## Insulin-1 (Ins1) in Mus musculus

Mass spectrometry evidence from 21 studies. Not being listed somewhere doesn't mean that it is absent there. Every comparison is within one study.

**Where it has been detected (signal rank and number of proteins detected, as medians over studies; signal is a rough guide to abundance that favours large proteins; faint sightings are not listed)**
  pancreatic islets | no. 10 of 4100 (8 studies, middle half 4 to 120)
  pancreatic beta cells | no. 8 of 2700 (2 studies, 2 to 15)
  MIN6 cells | no. 44 of 5600 (2 studies, 6 to 82)
  pancreas | no. 830 of 4800 (4 studies, 3 to 1800)
  pancreatic epithelial cells | no. 1800 of 5400 (1 study)
  pluripotent stem cells | no. 3000 of 7000 (1 study)

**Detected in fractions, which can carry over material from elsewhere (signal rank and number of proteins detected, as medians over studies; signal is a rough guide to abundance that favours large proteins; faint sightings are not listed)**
  pancreatic islets, culture medium | no. 3 of 110 (1 study)
  pancreas, peptide fraction (molecular weight cut-off filtrate) | no. 8 of 510 (1 study)
  pancreatic islets, dense core granules | no. 2 of 24 (1 study)
  pancreatic islets, crinosomes | no. 3 of 40 (1 study)
  MIN6 cells, extracellular vesicles | no. 56 of 1100 (1 study)
  MIN6 cells, culture medium | no. 270 of 1100 (1 study)
  pluripotent stem cells, chromatin | no. 1100 of 5600 (1 study)

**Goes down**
  Tmed6 knockdown vs control [mouse MIN6 pancreatic beta-cells]: 3.1x (n=4)
  beta-cell Atg7 knockout vs littermate control [islets of Langerhans from young adult mice]: 1.6x (n=3)